== ife-1 – Eukaryotic translation initiation factor 4E-1, Caenorhabditis elegans ==

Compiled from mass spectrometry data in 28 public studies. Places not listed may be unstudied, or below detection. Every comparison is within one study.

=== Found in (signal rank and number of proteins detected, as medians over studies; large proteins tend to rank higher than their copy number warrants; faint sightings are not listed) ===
* embryo	rank 510 of 1900 (1 study)
* adult worm	rank 560 of 2100 (1 study)
* whole organism	rank 840 of 4100 (6 studies, 550 to 1300)
* whole body	rank 930 of 5100 (6 studies, 520 to 1900)
* gravid adult	rank 760 of 3400 (1 study)
* gonad	rank 830 of 2500 (1 study)
* whole animal	rank 1100 of 4300 (3 studies, 1100 to 1200)
* germline	rank 480 of 720 (1 study)
* larva	rank 1100 of 3300 (1 study)
* young adult	rank 1100 of 3000 (2 studies, 770 to 1500)
* whole worm	rank 860 of 1400 (1 study)
* dauer larva	rank 1400 of 3100 (1 study)
* L4 larva	rank 1000 of 1700 (1 study)

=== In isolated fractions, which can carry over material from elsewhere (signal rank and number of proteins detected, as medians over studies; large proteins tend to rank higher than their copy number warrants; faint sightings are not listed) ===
* whole animal, insoluble fraction	rank 890 of 3900 (1 study)

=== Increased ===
* adult day 10 vs adult day 5 [single whole adult Caenorhabditis elegans worms]: 1.7x (n=10)

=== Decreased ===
* day 6 vs day 0, wild type [insoluble protein aggregates from Caenorhabditis elegans]: 2.2x (n=3)
* added Hsp17 vs no added chaperone [soluble fraction of lysate from non-synchronized hsp-17 deletion Caenorhabditis elegans heated at 37 °C]: 1.6x (n=4)

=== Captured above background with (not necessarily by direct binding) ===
* GCN-1 pull-down vs N2 control [GFP-Trap pull-downs from Caenorhabditis elegans]: 2.2x (n=3)
* UV-crosslinked vs non-crosslinked oligo(dT) capture, wild type [oligo(dT) pull-downs from young adult wild-type Caenorhabditis elegans worms]: 7.3x (n=2)
* UV-crosslinked vs non-crosslinked oligo(dT) capture, vhl-1(ok161) mutant [oligo(dT) pull-downs from young adult vhl-1(ok161) mutant Caenorhabditis elegans worms]: 15x (n=2)
* ENDU-2::EGFP pull-down vs control pull-down [anti-GFP immunoprecipitates from Caenorhabditis elegans animals]: quantified only in ENDU-2 IP (n=2)

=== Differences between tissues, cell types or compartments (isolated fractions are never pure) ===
* gonad vs intestine, single-worm tissue [Caenorhabditis elegans]: 7.9x higher (n=6)
* gonad vs intestine, tissue pooled from five worms [Caenorhabditis elegans]: 2.6x higher (n=4)
* gonad vs intestine [Caenorhabditis elegans]: 8.7x higher (n=3)